**Mus musculus Synpo2 Synaptopodin-2 [Q91YE8]**

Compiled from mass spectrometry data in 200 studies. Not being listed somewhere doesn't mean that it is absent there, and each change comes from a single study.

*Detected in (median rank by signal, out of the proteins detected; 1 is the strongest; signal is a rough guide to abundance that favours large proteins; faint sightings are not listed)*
aortic root [#77 of 2400 (1 study)]
intestinal smooth muscle [#65 of 960 (1 study)]
muscle [#140 of 3500 (3 studies, 140 to 240)]
skeletal muscle fibers [#92 of 1500 (3 studies, 41 to 690)]
muscle-tendon junction [#140 of 3400 (1 study)]
extensor digitorum longus muscle [#170 of 3400 (2 studies, 130 to 210)]
diaphragm [#240 of 6100 (1 study)]
gastrocnemius muscle [#180 of 2700 (7 studies, 130 to 500)]
soleus muscle [#200 of 2700 (9 studies, middle half 170 to 270)]
skeletal muscle [#230 of 3200 (17 studies, middle half 140 to 350)]
triceps brachii muscle [#190 of 2000 (1 study)]
quadriceps muscle [#280 of 4000 (3 studies, 63 to 320)]
flexor digitorum brevis muscle [#190 of 1700 (1 study)]
cecum [#310 of 4200 (1 study)]
large intestine [#450 of 7300 (1 study)]
tibialis anterior muscle [#240 of 1900 (4 studies, 140 to 410)]
tendon [#360 of 3600 (1 study)]
stomach [#550 of 7700 (3 studies, 520 to 1100)]
thoracic aorta [#440 of 4400 (2 studies, 190 to 680)]
colon [#390 of 3300 (12 studies, middle half 300 to 1100)]
aorta [#360 of 2800 (6 studies, 140 to 760)]
small mesenteric artery [#230 of 1100 (1 study)]
rectus femoris muscle [#370 of 2700 (1 study)]
superior mesenteric artery [#380 of 2400 (1 study)]
middle cerebral artery [#270 of 1100 (1 study)]
aortic arch [#390 of 1900 (2 studies, 140 to 640)]
cardiomyocytes [#830 of 5500 (3 studies, 320 to 2900)]
colon (Mus musculus with Citrobacter rodentium) [#860 of 4700 (1 study)]
heart left ventricle [#600 of 2200 (4 studies, 250 to 1500)]
heart [#800 of 3800 (28 studies, middle half 400 to 1100)]
subcutaneous adipose tissue [#1200 of 6200 (2 studies)]
left ventricle [#1000 of 4700 (6 studies, 770 to 2900)]
thalamus [#1400 of 8800 (1 study)]
right ventricle [#1100 of 4800 (4 studies, 740 to 2300)]
prostate [#870 of 3100 (2 studies, 840 to 900)]
C2C12 myotubes [#990 of 3700 (4 studies, 580 to 1100)]
intestine [#1300 of 6000 (4 studies, 470 to 1800)]
right atrium [#1300 of 5500 (2 studies, 1200 to 1400)]
intestinal crypt (Paneth cell-enriched) [#590 of 1000 (1 study)]
circle of Willis [#1200 of 4000 (1 study)]
visceral adipose tissue [#1500 of 6300 (2 studies, 1300 to 1800)]
cortical thymic epithelial cells [#1100 of 2900 (1 study)]
intestinal crypts [#1300 of 4100 (1 study)]
ileum (Mus musculus with Schistosoma mansoni) [#660 of 1100 (1 study)]
small intestine [#1600 of 6000 (2 studies, 960 to 2200)]
left atrium [#1500 of 5300 (2 studies, 1400 to 1600)]
heart infarct border zone [#1100 of 2900 (1 study)]
epididymal white adipose tissue [#1400 of 4800 (5 studies, 840 to 4900)]
ileum [#860 of 1600 (3 studies, 650 to 2000)]
distal colon [#1700 of 6000 (1 study)]
peritoneal macrophages [#1900 of 6800 (1 study)]
proximal colon [#1900 of 5900 (1 study)]
jejunum [#1900 of 5400 (3 studies, 1000 to 2800)]
spleen [#2400 of 7500 (9 studies, middle half 1400 to 3300)]
cardiac outflow tract [#2200 of 6200 (1 study)]
subcutaneous white adipose tissue [#2400 of 7100 (2 studies, 2300 to 2400)]
gonadal white adipocytes [#2500 of 7600 (1 study)]
gonadal adipose tissue [#2300 of 6400 (1 study)]
adipose tissue [#2400 of 6500 (1 study)]
back skin [#1800 of 3600 (1 study)]
forepaw [#1900 of 3500 (1 study)]
cortico-hippocampal neurons [#2200 of 4000 (1 study)]
lung [#2700 of 6300 (13 studies, middle half 2300 to 3100)]
glomeruli [#3700 of 9700 (1 study)]
muscle stem cells [#2800 of 5900 (2 studies, 2700 to 3000)]
C2C12 cells [#3300 of 7200 (1 study)]
cortical astrocytes [#3300 of 6500 (1 study)]
ovary [#3400 of 6900 (2 studies, 2700 to 4100)]
liver [#3600 of 7500 (4 studies, 2100 to 4800)]
brown adipose tissue [#3300 of 6000 (4 studies, 2600 to 4000)]
hypothalamus [#3400 of 6300 (1 study)]
NIH-3T3 cells [#3200 of 5700 (1 study)]
primary myoblasts [#3000 of 5000 (2 studies, 2200 to 3900)]
skin [#3200 of 5400 (2 studies, 1300 to 5000)]
striatum [#3800 of 7800 (3 studies, 3800 to 4200)]
brain [#3600 of 6700 (6 studies, 2300 to 5400)]
lung fibroblasts [#3700 of 7100 (1 study)]
mammary xenograft tumor (Homo sapiens with Mus musculus) [#4000 of 8100 (1 study)]
thymus [#4100 of 7900 (2 studies, 3900 to 4300)]
splenic red pulp macrophages [#3800 of 6400 (1 study)]
brain endothelial cells [#3800 of 6400 (2 studies, 3300 to 4300)]
pancreatic islets [#3600 of 5500 (1 study)]
embryonic fibroblasts [#3900 of 6300 (2 studies, 1800 to 5900)]
kidney [#3900 of 6400 (6 studies, 3000 to 5000)]
sciatic nerve [#4200 of 7000 (3 studies, 2200 to 4700)]
pancreas [#4500 of 7900 (1 study)]
forebrain [#5000 of 7600 (1 study)]
neuroblastoma tumor [#5300 of 8200 (2 studies, 3800 to 6800)]

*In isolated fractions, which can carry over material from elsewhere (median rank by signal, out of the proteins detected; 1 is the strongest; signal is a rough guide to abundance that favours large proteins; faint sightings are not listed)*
skeletal muscle, insoluble fraction [#78 of 1800 (1 study)]
prostate dorsolateral lobe, extracellular matrix [#74 of 1200 (1 study)]
triceps brachii muscle, myofibrillar fraction [#65 of 460 (1 study)]
skeletal muscle, myofibrillar fraction [#120 of 1100 (1 study)]
triceps brachii muscle, soluble fraction [#140 of 720 (1 study)]
heart, decellularized extracellular matrix [#290 of 2600 (1 study)]
heart, membranes [#520 of 4900 (1 study)]
urinary bladder, integral membranes [#440 of 1800 (1 study)]
C2C12 cells, nucleus [#1100 of 5800 (1 study)]
skeletal muscle, soluble fraction [#910 of 3100 (1 study)]
gonadal white adipocytes, culture medium [#2000 of 6900 (1 study)]

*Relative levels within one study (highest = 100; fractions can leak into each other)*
right atrium 100, left atrium 83, right ventricle 35, left ventricle 23
skeletal muscle 100, spleen 35, heart 20, lung 14, down to liver 9
intestinal smooth muscle 100, intestinal crypt (Paneth cell-enriched) 10, intestinal villus 3
skeletal muscle 100, muscle-tendon junction 77, tendon 21
skeletal muscle 100, large intestine 21, stomach 18, heart 14, down to brain 1
sciatic nerve 100, paw skin 82, dorsal root ganglion 9, dorsal spinal cord 8

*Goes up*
hearts of 26-day-old Bud23 fl/fl mice | Bud23 knockout (Mck-Cre) vs Cre-negative littermate control | 1.6x (n=3)
inguinal white adipose tissue of adult male C57BL/6J mice | high-fat diet-induced obesity vs chow-fed control | 2.2x (n=5)
primary myoblasts isolated from mouse gastrocnemius muscle and expanded in culture | ERK inhibitor (24 h) vs DMSO | 14x (n=3)
spleen of C57BL/6J mice | 4 weeks vs 1 week of age | 1.7x (n=10)
subcutaneous white adipose tissue of adult male C57BL/6 mice | high-fat diet vs control diet | 4x (n=6)
visceral white adipose tissue of adult male C57BL/6 mice | high-fat diet vs control diet | 4.2x (n=6)
visceral white adipose tissue of adult male C57BL/6 mice | high-fat diet in low responders vs control diet | 3.2x (n=6)

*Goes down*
aorta arch of adult male Ldlr-/- mice | high-fat diet vs normal chow diet | 1.9x (n=5)
aorta segments of adult male Apoe-/- mice | angiotensin II infusion vs saline | 1.7x (n=48)
aorta segments of adult male Ldlr-/- mice | angiotensin II infusion vs saline | 1.8x (n=48)
aorta of Ldlr-deficient mice | high-fat diet vs regular chow diet, 6 months | 2.6x (n=4)
whole aorta of Srf-floxed mice treated with tamoxifen | smooth muscle Srf knockout vs Cre-negative control | 1.7x (n=6)
C2C12 mouse myotubes | T-cadherin siRNA vs control siRNA | 1.5x (n=4)
C2C12 mouse myotubes | sorafenib vs DMSO | 7.5x (n=3)
epididymal visceral white adipose tissue of mice | 4 weeks high-fat diet then 4 weeks chow vs 8 weeks regular chow | 3.6x (n=5)
gastrocnemius muscle of adult male mice | COX10 knockout vs wild type | 2.4x (n=3)
medium conditioned for 24 h by gonadal white adipose tissue adipocytes from high-fat-diet-fed mice | medium from Atg7 knockout adipocytes vs medium from wild type adipocytes, both on high-fat diet | 1.8x (n=4)
heart tissue of mice | heterozygous Chchd10 mutant knock-in vs wild type | 1.6x (n=4)
heart of young mice | cardiac-specific Cox10 knockout vs wild type | 2x (n=5)
kidney of C57BL/6J mice | 4 weeks vs 1 week of age | 2.2x (n=10)
superior mesenteric artery of 14-week-old mice | smooth muscle-specific LRP1 knockout vs wild type | 2x (n=4)

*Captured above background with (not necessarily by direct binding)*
streptavidin pull-downs of nuclear fractions from mouse squamous cell carcinoma cells expressing FAK | Hic-5-BirA* pull-down vs BirA* empty vector pull-down | 7.3x (n=3)
streptavidin pull-downs from sternocleidomastoid muscle of biotin-injected mice | neurofascin-155-TurboID proximity labelling vs no-TurboID control | quantified only in Nfasc-TurboID (n=2)

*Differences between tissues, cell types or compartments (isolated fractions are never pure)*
Mus musculus | heart vs skeletal muscle | 5x lower (n=4)
laser-capture microdissected regions of mouse small intestine | crypt region (Paneth cell-enriched) vs smooth muscle | 10x lower (n=3)
heart tissue of mice | left atrium vs left ventricle | 3.7x higher (n=3)
Mus musculus | liver vs brain | 1.4x lower (n=2)
Mus musculus nuclear extract | lung vs liver, ZT10 | quantified only in Lung ZT10 (n=3)
heart tissue of mice | right atrium vs right ventricle | 2.9x higher (n=3)
Mus musculus | epithelial cell-enriched fraction vs whole jejunum tissue | 4x lower (n=9)
soleus muscle of mice, dissected into parts | tendon vs central muscle | 4.9x lower (n=4)
soleus muscle of mice, dissected into parts | tendon vs muscle-tendon junction | 3.9x lower (n=4)

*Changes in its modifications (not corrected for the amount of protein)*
S300 phosphorylation (Q91YE8): quiescent primary lung fibroblasts from mice, grown to confluence in culture | 32 °C vs 37 °C, both in 350 mOsm/l medium | 1.5x higher (n=2)
S618 phosphorylation (Q91YE8): hearts of 15-week-old male FVB mice | ErbB2 knock-in with ERRα knockout vs wild type | 4.3x lower (n=5)
S719 phosphorylation (Q91YE8): quiescent primary lung fibroblasts from mice, grown to confluence in culture | 32 °C vs 37 °C, both in 350 mOsm/l medium | 1.3x higher (n=2)
S895 phosphorylation (Q91YE8): quiescent primary lung fibroblasts from mice, grown to confluence in culture | 32 °C vs 37 °C, both in 350 mOsm/l medium | 1.5x higher (n=2)
S899 phosphorylation (Q91YE8): hearts of 15-week-old male FVB mice | ErbB2 knock-in with ERRα knockout vs wild type | quantified only in Wild type (n=5)
S923 phosphorylation (Q91YE8): muscle bundles of mice | compound 258 (2 h) vs vehicle (2 h) | 1.8x lower (n=5)